== SPBC13E7.08c (Uncharacterized protein C13E7.08c) in Schizosaccharomyces pombe ==

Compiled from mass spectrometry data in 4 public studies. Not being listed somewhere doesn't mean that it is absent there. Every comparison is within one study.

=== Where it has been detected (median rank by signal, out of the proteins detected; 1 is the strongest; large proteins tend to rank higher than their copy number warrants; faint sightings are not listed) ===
- cultured cells	no. 1700 of 2400 (3 studies, 910 to 1700)

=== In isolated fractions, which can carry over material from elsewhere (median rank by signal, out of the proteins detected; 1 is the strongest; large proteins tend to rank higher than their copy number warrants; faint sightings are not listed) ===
- cultured cells, culture medium	no. 470 of 2800 (1 study)

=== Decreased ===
- phosphate starvation for 12 h vs phosphate-replete medium, in culture medium of Schizosaccharomyces pombe cells grown in defined synthetic medium for 12 h: 2x (n=3)